Title: Danio rerio lig3 (DNA ligase)

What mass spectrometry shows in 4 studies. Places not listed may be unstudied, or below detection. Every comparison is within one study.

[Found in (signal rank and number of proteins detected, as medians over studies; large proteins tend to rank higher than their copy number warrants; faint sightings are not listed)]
  larval trunk; no. 1600 of 5700 (1 study)
  sperm; no. 1500 of 4700 (1 study)
  PAC2 cells; no. 2000 of 6400 (1 study)
  liver; no. 2500 of 5200 (1 study)